## PPP1R18, Phostensin in Sus scrofa [Q767M0]

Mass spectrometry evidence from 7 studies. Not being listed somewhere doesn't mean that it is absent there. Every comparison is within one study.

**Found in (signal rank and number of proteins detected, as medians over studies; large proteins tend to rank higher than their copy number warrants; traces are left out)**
muscle satellite cells — no. 1000 of 2700 (1 study)
jejunum — no. 1300 of 3500 (1 study)
lung — no. 1600 of 4600 (1 study)
duodenum — no. 1500 of 3500 (1 study)
anterior pituitary cells — no. 3100 of 6400 (1 study)
pancreatic ductal organoids — no. 3500 of 8300 (1 study)
endometrium — no. 3000 of 5100 (1 study)
lung — no. 3400 of 6100 (1 study)